Title: PA14_47120, Carboxypeptidase regulatory-like domain-containing protein, Pseudomonas aeruginosa

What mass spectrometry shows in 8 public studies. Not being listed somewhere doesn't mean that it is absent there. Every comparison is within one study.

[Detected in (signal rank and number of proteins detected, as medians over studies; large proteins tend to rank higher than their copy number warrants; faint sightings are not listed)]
- cultured cells; #240 of 2400 (7 studies, 49 to 780)
- pellicle biofilm; #1100 of 1800 (1 study)

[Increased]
- Pseudomonas aeruginosa PA14 liquid cultures; 10 h vs 1 h of growth: 2.1-fold (n=4)

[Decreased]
- Pseudomonas aeruginosa UCBPP-PA14 cells in MOPS minimal medium; nutrient-replete growth vs 48 h nitrogen starvation: 9.6-fold (n=4)
- Pseudomonas aeruginosa PA14 liquid cultures; 3 h vs 1 h of growth: 4.6-fold (n=4)